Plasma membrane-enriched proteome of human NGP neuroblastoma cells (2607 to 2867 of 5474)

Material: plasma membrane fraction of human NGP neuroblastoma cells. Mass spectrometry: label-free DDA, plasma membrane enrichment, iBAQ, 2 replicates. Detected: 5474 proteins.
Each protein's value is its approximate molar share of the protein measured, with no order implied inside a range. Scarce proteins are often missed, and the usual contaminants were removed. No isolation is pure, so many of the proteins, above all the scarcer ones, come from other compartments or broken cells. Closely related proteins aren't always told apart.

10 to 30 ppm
AAMP (Angio-associated migratory cell protein) [Q13685]: usual location: cell membrane and cytoplasm; ABCC5 (ATP-binding cassette sub-family C member 5) [O15440]: usual location: basolateral cell membrane and Golgi; ACAD11 (Acyl-CoA dehydrogenase family member 11) [Q709F0]: usual location: peroxisome and mitochondrion; ACAD9 (Complex I assembly factor ACAD9, mitochondrial) [Q9H845]: usual location: mitochondrion; ACTR10 (Actin-related protein 10) [Q9NZ32]: usual location: cytoplasm and cytoskeleton; ADCY7 (Adenylate cyclase type 7) [P51828]: usual location: membrane; ADGRB3 (Adhesion G protein-coupled receptor B3) [O60242]: usual location: cell membrane; AFG2A (ATPase family gene 2 protein homolog A) [Q8NB90]: usual location: cytoplasm and mitochondrion; AFG3L2 (Mitochondrial inner membrane m-AAA protease component AFG3L2) [Q9Y4W6]: usual location: mitochondrion; AIDA (Axin interactor, dorsalization-associated protein) [Q96BJ3]; AKAP8L (A-kinase anchor protein 8-like) [Q9ULX6]: usual location: nucleus and pml body; ALDH18A1 (Delta-1-pyrroline-5-carboxylate synthase) [P54886]: usual location: mitochondrion; ANKFY1 (Rabankyrin-5) [Q9P2R3]: usual location: cytoplasm and endosome membrane; ANKH (Mineralization regulator ANKH) [Q9HCJ1]: usual location: cell membrane; ANKLE2 (Ankyrin repeat and LEM domain-containing protein 2) [Q86XL3]: usual location: endoplasmic reticulum; AP3B1 (AP-3 complex subunit beta-1) [O00203]: usual location: cytoplasmic vesicle and clathrin-coated vesicle membrane; ARIH1 (E3 ubiquitin-protein ligase ARIH1) [Q9Y4X5]: usual location: cytoplasm and nucleus; ARL2BP (ADP-ribosylation factor-like protein 2-binding protein) [Q9Y2Y0]: usual location: cytoplasm and mitochondrion.
ARMC6 (Armadillo repeat-containing protein 6) [Q6NXE6]; ASAP1 (Arf-GAP with SH3 domain, ANK repeat and PH domain-containing protein 1) [Q9ULH1]: usual location: cytoplasm and membrane; ATG101 (Autophagy-related protein 101) [Q9BSB4]: usual location: cytoplasm and preautophagosomal structure; ATG13 (Autophagy-related protein 13) [O75143]: usual location: cytoplasm and cytosol; ATG16L1 (Autophagy-related protein 16-1) [Q676U5]: usual location: cytoplasm and preautophagosomal structure membrane; ATG9A (Autophagy-related protein 9A) [Q7Z3C6]: usual location: preautophagosomal structure membrane and cytoplasmic vesicle; ATP23 (Mitochondrial inner membrane protease ATP23 homolog) [Q9Y6H3]; ATP6V0D2 (V-type proton ATPase subunit d 2) [Q8N8Y2]; B4GALT3 (Beta-1,4-galactosyltransferase 3) [O60512]: usual location: Golgi; BAIAP2 (BAR/IMD domain-containing adapter protein 2) [Q9UQB8]: usual location: cytoplasm and membrane; BDH2 (Dehydrogenase/reductase SDR family member 6) [Q9BUT1]: usual location: cytoplasm; BLMH (Bleomycin hydrolase) [Q13867]: usual location: cytoplasm and cytoplasmic granule; CAB39 (Calcium-binding protein 39) [Q9Y376]: usual location: cytoplasm; CABLES1 (CDK5 and ABL1 enzyme substrate 1) [Q8TDN4]: usual location: nucleus and cytoplasm; CACNA2D2 (Voltage-dependent calcium channel subunit alpha-2/delta-2) [Q9NY47]: usual location: membrane; CALD1 (Caldesmon) [Q05682]: usual location: cytoplasm and cytoskeleton; CCDC124 (Coiled-coil domain-containing protein 124) [Q96CT7]: usual location: cytoplasm and cytoskeleton; CDH11 (Cadherin-11) [P55287]: usual location: cell membrane.
CDK16 (Cyclin-dependent kinase 16) [Q00536]: usual location: cytoplasm and cytoplasmic vesicle; CEND1 (Cell cycle exit and neuronal differentiation protein 1) [Q8N111]: usual location: membrane; CHMP4A (Charged multivesicular body protein 4a) [Q9BY43]: usual location: cytoplasmic vesicle membrane and late endosome membrane; CHRAC1 (Chromatin accessibility complex protein 1) [Q9NRG0]: usual location: nucleus; CLASP1 (CLIP-associating protein 1) [Q7Z460]: usual location: cytoplasm and cytoskeleton; CLCC1 (Chloride channel CLIC-like protein 1) [Q96S66]: usual location: endoplasmic reticulum; CLIP1 (CAP-Gly domain-containing linker protein 1) [P30622]: usual location: cytoplasm and cytoskeleton; CLPB (Mitochondrial disaggregase) [Q9H078]: usual location: mitochondrion; CMTM6 (CKLF-like MARVEL transmembrane domain-containing protein 6) [Q9NX76]: usual location: cell membrane and early endosome membrane; CNDP2 (Cytosolic non-specific dipeptidase) [Q96KP4]: usual location: cytoplasm; CNST (Consortin) [Q6PJW8]: usual location: cell membrane and Golgi; COA4 (Cytochrome c oxidase assembly factor 4 homolog, mitochondrial) [Q9NYJ1]: usual location: mitochondrion; COG3 (Conserved oligomeric Golgi complex subunit 3) [Q96JB2]: usual location: Golgi; COG4 (Conserved oligomeric Golgi complex subunit 4) [Q9H9E3]: usual location: cytoplasm and cytosol; COG8 (Conserved oligomeric Golgi complex subunit 8) [Q96MW5]: usual location: Golgi; CRABP1 (Cellular retinoic acid-binding protein 1) [P29762]: usual location: cytoplasm; CRYZL1 (Quinone oxidoreductase-like protein 1) [O95825]: usual location: early endosome; CSTF1 (Cleavage stimulation factor subunit 1) [Q05048]: usual location: nucleus.
CTNNBL1 (Beta-catenin-like protein 1) [Q8WYA6]: usual location: nucleus and cytoplasm; CYBC1 (Cytochrome b-245 chaperone 1) [Q9BQA9]: usual location: endoplasmic reticulum; DCAF16 (DDB1- and CUL4-associated factor 16) [Q9NXF7]: usual location: nucleus; DCTN6 (Dynactin subunit 6) [O00399]: usual location: cytoplasm and cytoskeleton; DDX23 (Probable ATP-dependent RNA helicase DDX23) [Q9BUQ8]: usual location: nucleus and chromosome; DDX49 (Probable ATP-dependent RNA helicase DDX49) [Q9Y6V7]: usual location: nucleus and nucleolus; DGAT1 (Diacylglycerol O-acyltransferase 1) [O75907]: usual location: endoplasmic reticulum; DMAP1 (DNA methyltransferase 1-associated protein 1) [Q9NPF5]: usual location: nucleus and cytoplasm; DNTTIP2 (Deoxynucleotidyltransferase terminal-interacting protein 2) [Q5QJE6]: usual location: nucleus and nucleolus; DPP7 (Dipeptidyl peptidase 2) [Q9UHL4]: usual location: lysosome and cytoplasmic vesicle; EARS2 (Nondiscriminating glutamyl-tRNA synthetase EARS2, mitochondrial) [Q5JPH6]: usual location: mitochondrion; ECPAS (Proteasome adapter and scaffold protein ECM29) [Q5VYK3]: usual location: endoplasmic reticulum and endosome; EGFLAM (Pikachurin) [Q63HQ2]: usual location: secreted and extracellular space; ELOVL1 (Very long chain fatty acid elongase 1) [Q9BW60]: usual location: endoplasmic reticulum; EMG1 (Ribosomal RNA small subunit methyltransferase NEP1) [Q92979]: usual location: nucleus and nucleolus; EPHA2 (Ephrin type-A receptor 2) [P29317]: usual location: cell membrane and cell projection; EPS15L1 (Epidermal growth factor receptor substrate 15-like 1) [Q9UBC2]: usual location: cell membrane and nucleus; ERI3 (ERI1 exoribonuclease 3) [O43414].
ETFA (Electron transfer flavoprotein subunit alpha, mitochondrial) [P13804]: usual location: mitochondrion; ETFB (Electron transfer flavoprotein subunit beta) [P38117]: usual location: mitochondrion; F2R (Proteinase-activated receptor 1) [P25116]: usual location: cell membrane; FAM107B (Protein FAM107B) [Q9H098]; FAM163B (Protein FAM163B) [P0C2L3]: usual location: membrane; FAM171A2 (Protein FAM171A2) [A8MVW0]: usual location: membrane; FAM20B (Glycosaminoglycan xylosylkinase) [O75063]: usual location: Golgi; FAM219A (Protein FAM219A) [Q8IW50]; FBXO22 (F-box only protein 22) [Q8NEZ5]: usual location: cytoplasm and nucleus; FBXO45 (F-box/SPRY domain-containing protein 1) [P0C2W1]: usual location: secreted and postsynaptic cell membrane; FKBP15 (FK506-binding protein 15) [Q5T1M5]: usual location: cytoplasm and cell projection; FRG1 (Protein FRG1) [Q14331]: usual location: nucleus and cajal body; GATAD2B (Transcriptional repressor p66-beta) [Q8WXI9]: usual location: nucleus and chromosome; GDAP2 (Ganglioside-induced differentiation-associated protein 2) [Q9NXN4]; GDE1 (Glycerophosphodiester phosphodiesterase 1) [Q9NZC3]: usual location: cell membrane and cytoplasmic vesicle membrane; GEMIN2 (Gem-associated protein 2) [O14893]: usual location: nucleus and gem; GEMIN4 (Gem-associated protein 4) [P57678]: usual location: cytoplasm and nucleus; GEMIN6 (Gem-associated protein 6) [Q8WXD5]: usual location: nucleus and nucleoplasm.
GGA1 (ADP-ribosylation factor-binding protein GGA1) [Q9UJY5]: usual location: Golgi and endosome membrane; GOLM1 (Golgi membrane protein 1) [Q8NBJ4]: usual location: Golgi; GPX4 (Phospholipid hydroperoxide glutathione peroxidase GPX4) [P36969]: usual location: mitochondrion and cytoplasm; GRID1 (Glutamate receptor ionotropic, delta-1) [Q9ULK0]: usual location: postsynaptic cell membrane; GTSF1 (Gametocyte-specific factor 1) [Q8WW33]: usual location: cytoplasm; HNRNPH2 (Heterogeneous nuclear ribonucleoprotein H2) [P55795]: usual location: nucleus and nucleoplasm; HOOK3 (Protein Hook homolog 3) [Q86VS8]: usual location: cytoplasm and cytoskeleton; HSP90AB4P (Putative heat shock protein HSP 90-beta 4) [Q58FF6]: usual location: cytoplasm; HSPBP1 (Hsp70-binding protein 1) [Q9NZL4]; IFNGR1 (Interferon gamma receptor 1) [P15260]: usual location: cell membrane; IGSF9 (Protein turtle homolog A) [Q9P2J2]: usual location: cell membrane and synapse; JAM3 (Junctional adhesion molecule C) [Q9BX67]: usual location: cell membrane and cell junction; KCNQ5 (Potassium voltage-gated channel subfamily KQT member 5) [Q9NR82]: usual location: cell membrane; KIF5C (Kinesin heavy chain isoform 5C) [O60282]: usual location: cytoplasm and cytoskeleton; LAS1L (Ribosomal biogenesis protein LAS1L) [Q9Y4W2]: usual location: nucleus and nucleolus; LGMN (Legumain) [Q99538]: usual location: lysosome; LMF2 (Lipase maturation factor 2) [Q9BU23]: usual location: endoplasmic reticulum; LRRC8B (Volume-regulated anion channel subunit LRRC8B) [Q6P9F7]: usual location: cell membrane and endoplasmic reticulum.
LRRFIP1 (Leucine-rich repeat flightless-interacting protein 1) [Q32MZ4]: usual location: nucleus and cytoplasm; LSM10 (U7 snRNA-associated Sm-like protein LSm10) [Q969L4]: usual location: nucleus; LZTS1 (Leucine zipper putative tumor suppressor 1) [Q9Y250]: usual location: cytoplasm and cell membrane; MAD1L1 (Mitotic spindle assembly checkpoint protein MAD1) [Q9Y6D9]: usual location: nucleus and chromosome; MAN2B1 (Lysosomal alpha-mannosidase) [O00754]: usual location: lysosome; MANBAL (Protein MANBAL) [Q9NQG1]: usual location: membrane; MARK3 (MAP/microtubule affinity-regulating kinase 3) [P27448]: usual location: cell membrane and cell projection; MFN2 (Mitofusin-2) [O95140]: usual location: mitochondrion; MIS18A (Protein Mis18-alpha) [Q9NYP9]: usual location: nucleus and chromosome; MIX23 (Protein MIX23) [Q4VC31]; MLF2 (Myeloid leukemia factor 2) [Q15773]: usual location: cytoplasm and nucleus; MMP16 (Matrix metalloproteinase-16) [P51512]: usual location: cell membrane and secreted; MRPL2 (Large ribosomal subunit protein uL2m) [Q5T653]: usual location: mitochondrion; MRPL44 (Large ribosomal subunit protein mL44) [Q9H9J2]: usual location: mitochondrion; MRPL49 (Large ribosomal subunit protein mL49) [Q13405]: usual location: mitochondrion; MRPS25 (Small ribosomal subunit protein mS25) [P82663]: usual location: mitochondrion; MT-ND1 (NADH-ubiquinone oxidoreductase chain 1) [P03886]: usual location: mitochondrion; NAALAD2 (N-acetylated-alpha-linked acidic dipeptidase 2) [Q9Y3Q0]: usual location: cell membrane.
NCAM2 (Neural cell adhesion molecule 2) [O15394]: usual location: cell membrane; NCAPD2 (Condensin complex subunit 1) [Q15021]: usual location: nucleus and cytoplasm; NCS1 (Neuronal calcium sensor 1) [P62166]: usual location: Golgi and postsynaptic density; NDUFA7 (NADH dehydrogenase [ubiquinone] 1 alpha subcomplex subunit 7) [O95182]: usual location: mitochondrion; NDUFB10 (NADH dehydrogenase [ubiquinone] 1 beta subcomplex subunit 10) [O96000]: usual location: mitochondrion; NDUFB6 (NADH dehydrogenase [ubiquinone] 1 beta subcomplex subunit 6) [O95139]: usual location: mitochondrion; NECTIN1 (Nectin-1) [Q15223]: usual location: cell membrane and cell junction; NEGR1 (Neuronal growth regulator 1) [Q7Z3B1]: usual location: cell membrane; NKRF (NF-kappa-B-repressing factor) [O15226]: usual location: nucleus and nucleolus; NOSIP (Nitric oxide synthase-interacting protein) [Q9Y314]: usual location: cytoplasm and nucleus; NSMCE1 (Non-structural maintenance of chromosomes element 1 homolog) [Q8WV22]: usual location: nucleus and chromosome; NUDCD1 (NudC domain-containing protein 1) [Q96RS6]: usual location: cytoplasm and nucleus; NUDCD2 (NudC domain-containing protein 2) [Q8WVJ2]: usual location: chromosome and centromere; NUDT2 (Bis(5'-nucleosyl)-tetraphosphatase [asymmetrical]) [P50583]; NUP58 (Nucleoporin p58/p45) [Q9BVL2]: usual location: nucleus and nuclear pore complex; NUP85 (Nuclear pore complex protein Nup85) [Q9BW27]: usual location: nucleus and nuclear pore complex; NXN (Nucleoredoxin) [Q6DKJ4]: usual location: cytoplasm and cytosol; OARD1 (ADP-ribose glycohydrolase OARD1) [Q9Y530]: usual location: nucleus and nucleoplasm.
OTUD6B (Deubiquitinase OTUD6B) [Q8N6M0]; OTULINL (Inactive ubiquitin thioesterase OTULINL) [Q9NUU6]: usual location: cytoplasm and endoplasmic reticulum; OXCT1 (Succinyl-CoA:3-ketoacid coenzyme A transferase 1, mitochondrial) [P55809]: usual location: mitochondrion; PAIP2 (Polyadenylate-binding protein-interacting protein 2) [Q9BPZ3]: usual location: cytoplasm; PALS2 (Protein PALS2) [Q9NZW5]: usual location: membrane; PAPSS1 (Bifunctional 3'-phosphoadenosine 5'-phosphosulfate synthase 1) [O43252]; PARP2 (Poly [ADP-ribose] polymerase 2) [Q9UGN5]: usual location: nucleus and chromosome; PCM1 (Pericentriolar material 1 protein) [Q15154]: usual location: cytoplasm and cytoskeleton; PCNA (Proliferating cell nuclear antigen) [P12004]: usual location: nucleus; PDCD2L (Programmed cell death protein 2-like) [Q9BRP1]; PDCL3 (Phosducin-like protein 3) [Q9H2J4]: usual location: cytoplasm and perinuclear region; PDHA1 (Pyruvate dehydrogenase E1 component subunit alpha, somatic form, mitochondrial) [P08559]: usual location: mitochondrion; PDS5A (Sister chromatid cohesion protein PDS5 homolog A) [Q29RF7]: usual location: nucleus; PDXDC1 (Pyridoxal-dependent decarboxylase domain-containing protein 1) [Q6P996]; PDXK (Pyridoxal kinase) [O00764]: usual location: cytoplasm and cytosol; PEX3 (Peroxisomal biogenesis factor 3) [P56589]: usual location: peroxisome; PEX5 (Peroxisomal targeting signal 1 receptor) [P50542]: usual location: cytoplasm and cytosol; PHOX2A (Paired mesoderm homeobox protein 2A) [O14813]: usual location: nucleus.
PIGH (Phosphatidylinositol N-acetylglucosaminyltransferase subunit H) [Q14442]: usual location: cytoplasm; PIK3R4 (Phosphoinositide 3-kinase regulatory subunit 4) [Q99570]: usual location: late endosome and cytoplasmic vesicle; PLOD3 (Multifunctional procollagen lysine hydroxylase and glycosyltransferase LH3) [O60568]: usual location: rough endoplasmic reticulum and endoplasmic reticulum; PLPPR1 (Phospholipid phosphatase-related protein type 1) [Q8TBJ4]: usual location: cell membrane and cell projection; POGLUT2 (Protein O-glucosyltransferase 2) [Q6UW63]: usual location: endoplasmic reticulum; POLR2C (DNA-directed RNA polymerase II subunit RPB3) [P19387]: usual location: nucleus; POLR2D (DNA-directed RNA polymerase II subunit RPB4) [O15514]: usual location: nucleus; POLR2I (DNA-directed RNA polymerase II subunit RPB9) [P36954]: usual location: nucleus and nucleolus; PPAN (Suppressor of SWI4 1 homolog) [Q9NQ55]: usual location: nucleus and nucleolus; PPIL4 (Peptidyl-prolyl cis-trans isomerase-like 4) [Q8WUA2]: usual location: nucleus; PRKAA1 (5'-AMP-activated protein kinase catalytic subunit alpha-1) [Q13131]: usual location: cytoplasm and nucleus; PRKAG1 (5'-AMP-activated protein kinase subunit gamma-1) [P54619]; PRPS2 (Ribose-phosphate pyrophosphokinase 2) [P11908]; PRUNE1 (Exopolyphosphatase PRUNE1) [Q86TP1]: usual location: cytoplasm and nucleus; PSMG3 (Proteasome assembly chaperone 3) [Q9BT73]; PTGR1 (Prostaglandin reductase 1) [Q14914]: usual location: cytoplasm; PUS7 (Pseudouridylate synthase 7 homolog) [Q96PZ0]: usual location: nucleus; RABEP1 (Rab GTPase-binding effector protein 1) [Q15276]: usual location: cytoplasm and early endosome.
RABGAP1 (Rab GTPase-activating protein 1) [Q9Y3P9]: usual location: cytoplasm and cytosol; RAP1GDS1 (Rap1 GTPase-GDP dissociation stimulator 1) [P52306]: usual location: cytoplasm and cytosol; REEP4 (Receptor expression-enhancing protein 4) [Q9H6H4]: usual location: endoplasmic reticulum; RELA (Transcription factor p65) [Q04206]: usual location: nucleus and cytoplasm; RFC5 (Replication factor C subunit 5) [P40937]: usual location: nucleus; RGS4 (Regulator of G-protein signaling 4) [P49798]; RIOK1 (Serine/threonine-protein kinase RIO1) [Q9BRS2]: usual location: cytoplasm and cytosol; RNF11 (RING finger protein 11) [Q9Y3C5]: usual location: early endosome and recycling endosome; RNF149 (E3 ubiquitin-protein ligase RNF149) [Q8NC42]: usual location: membrane; RNF150 (RING finger protein 150) [Q9ULK6]: usual location: membrane; RNGTT (mRNA-capping enzyme) [O60942]: usual location: nucleus; RNPEP (Aminopeptidase B) [Q9H4A4]: usual location: secreted; RO60 (RNA-binding protein RO60) [P10155]: usual location: cytoplasm; RPP38 (Ribonuclease P protein subunit p38) [P78345]: usual location: nucleus and nucleolus; RPS6KA3 (Ribosomal protein S6 kinase alpha-3) [P51812]: usual location: nucleus and cytoplasm; RTTN (Rotatin) [Q86VV8]: usual location: cytoplasm and cytoskeleton; RUFY3 (Protein RUFY3) [Q7L099]: usual location: cytoplasm and endomembrane system; RWDD1 (RWD domain-containing protein 1) [Q9H446].
SAPCD2 (Suppressor APC domain-containing protein 2) [Q86UD0]: usual location: cytoplasm and nucleus; SEC23IP (SEC23-interacting protein) [Q9Y6Y8]: usual location: cytoplasmic vesicle and copii-coated vesicle membrane; SEC24B (Protein transport protein Sec24B) [O95487]: usual location: cytoplasmic vesicle and copii-coated vesicle membrane; SEPTIN3 (Neuronal-specific septin-3) [Q9UH03]: usual location: cytoplasm and cytoskeleton; SH3GLB2 (Endophilin-B2) [Q9NR46]: usual location: cytoplasm; SLC17A5 (Sialin) [Q9NRA2]: usual location: basolateral cell membrane and cytoplasmic vesicle; SLC25A22 (Mitochondrial glutamate carrier 1) [Q9H936]: usual location: mitochondrion; SLC30A6 (Zinc transporter 6) [Q6NXT4]: usual location: Golgi; SLC30A9 (Proton-coupled zinc antiporter SLC30A9, mitochondrial) [Q6PML9]: usual location: mitochondrion and nucleus; SLC35A1 (CMP-sialic acid transporter) [P78382]: usual location: Golgi; SLC38A5 (Sodium-coupled neutral amino acid transporter 5) [Q8WUX1]: usual location: cell membrane; SLTM (SAFB-like transcription modulator) [Q9NWH9]: usual location: nucleus; SMARCC1 (SWI/SNF complex subunit SMARCC1) [Q92922]: usual location: nucleus and cytoplasm; SMARCE1 (SWI/SNF-related matrix-associated actin-dependent regulator of chromatin subfamily E member 1) [Q969G3]: usual location: nucleus; SNX5 (Sorting nexin-5) [Q9Y5X3]: usual location: endosome and early endosome; STK16 (Serine/threonine-protein kinase 16) [O75716]: usual location: cytoplasm and perinuclear region; STK26 (Serine/threonine-protein kinase 26) [Q9P289]: usual location: cytoplasm and Golgi; STX3 (Syntaxin-3) [Q13277]: usual location: apical cell membrane and nucleus.
STXBP6 (Syntaxin-binding protein 6) [Q8NFX7]: usual location: cytoplasm and membrane; SUGP2 (SURP and G-patch domain-containing protein 2) [Q8IX01]: usual location: nucleus; TBC1D15 (TBC1 domain family member 15) [Q8TC07]: usual location: cytoplasm; TBCC (Tubulin-specific chaperone C) [Q15814]: usual location: cytoplasm; TDRD3 (Tudor domain-containing protein 3) [Q9H7E2]: usual location: cytoplasm and nucleus; THSD7A (Thrombospondin type-1 domain-containing protein 7A) [Q9UPZ6]: usual location: cell membrane and cell projection; TIMM22 (Mitochondrial import inner membrane translocase subunit Tim22) [Q9Y584]: usual location: mitochondrion; TLCD4 (TLC domain-containing protein 4) [Q96MV1]: usual location: membrane; TMEM120A (Transmembrane protein 120A) [Q9BXJ8]: usual location: cell membrane and nucleus; TMEM169 (Transmembrane protein 169) [Q96HH4]: usual location: membrane; TMEM178B (Transmembrane protein 178B) [H3BS89]: usual location: membrane; TMEM245 (Transmembrane protein 245) [Q9H330]: usual location: membrane; TMEM63B (Mechanosensitive cation channel TMEM63B) [Q5T3F8]: usual location: cell membrane and endoplasmic reticulum; TMPPE (Transmembrane protein with metallophosphoesterase domain) [Q6ZT21]: usual location: membrane; TMUB1 (Transmembrane and ubiquitin-like domain-containing protein 1) [Q9BVT8]: usual location: membrane and postsynaptic cell membrane; TOLLIP (Toll-interacting protein) [Q9H0E2]: usual location: cytoplasm and endosome; TPRG1L (Tumor protein p63-regulated gene 1-like protein) [Q5T0D9]: usual location: cytoplasmic vesicle and secretory vesicle; TRAM1 (Translocating chain-associated membrane protein 1) [Q15629]: usual location: endoplasmic reticulum.
TRIM32 (E3 ubiquitin-protein ligase TRIM32) [Q13049]: usual location: cytoplasm and mitochondrion; TRIP4 (Activating signal cointegrator 1) [Q15650]: usual location: nucleus and cytoplasm; TSPAN9 (Tetraspanin-9) [O75954]: usual location: membrane; TXNRD1 (Thioredoxin reductase 1, cytoplasmic) [Q16881]: usual location: cytoplasm and nucleus; UBAC1 (Ubiquitin-associated domain-containing protein 1) [Q9BSL1]: usual location: cytoplasm; UCK2 (Uridine-cytidine kinase 2) [Q9BZX2]; UGP2 (UTP--glucose-1-phosphate uridylyltransferase) [Q16851]: usual location: cytoplasm; USP22 (Ubiquitin carboxyl-terminal hydrolase 22) [Q9UPT9]: usual location: nucleus and cytoplasm; UTP20 (Small subunit processome component 20 homolog) [O75691]: usual location: nucleus and nucleolus; UXS1 (UDP-glucuronic acid decarboxylase 1) [Q8NBZ7]: usual location: Golgi; VPS33B (Vacuolar protein sorting-associated protein 33B) [Q9H267]: usual location: late endosome membrane and lysosome; VPS35L (VPS35 endosomal protein-sorting factor-like) [Q7Z3J2]: usual location: membrane and endosome; VPS4A (Vacuolar protein sorting-associated protein 4A) [Q9UN37]: usual location: late endosome membrane and midbody; WASF1 (Actin-binding protein WASF1) [Q92558]: usual location: cytoplasm and cytoskeleton; WASF2 (Actin-binding protein WASF2) [Q9Y6W5]: usual location: cytoplasm and cytoskeleton; WASHC4 (WASH complex subunit 4) [Q2M389]: usual location: early endosome; WASHC5 (WASH complex subunit 5) [Q12768]: usual location: cytoplasm and cytosol; WDR11 (WD repeat-containing protein 11) [Q9BZH6]: usual location: cytoplasm and cytoskeleton.
WDR26 (WD repeat-containing protein 26) [Q9H7D7]: usual location: cytoplasm and nucleus; WDR45B (WD repeat domain phosphoinositide-interacting protein 3) [Q5MNZ6]: usual location: preautophagosomal structure and lysosome; XAB2 (Pre-mRNA-splicing factor SYF1) [Q9HCS7]: usual location: nucleus; XRN2 (5'-3' exoribonuclease 2) [Q9H0D6]: usual location: nucleus and nucleolus; YTHDF1 (YTH domain-containing family protein 1) [Q9BYJ9]: usual location: cytoplasm and p-body; ZDHHC14 (Palmitoyltransferase ZDHHC14) [Q8IZN3]: usual location: endoplasmic reticulum and Golgi; ZDHHC15 (Palmitoyltransferase ZDHHC15) [Q96MV8]: usual location: Golgi and postsynaptic density; ZDHHC18 (Palmitoyltransferase ZDHHC18) [Q9NUE0]: usual location: Golgi; ZDHHC7 (Palmitoyltransferase ZDHHC7) [Q9NXF8]: usual location: Golgi.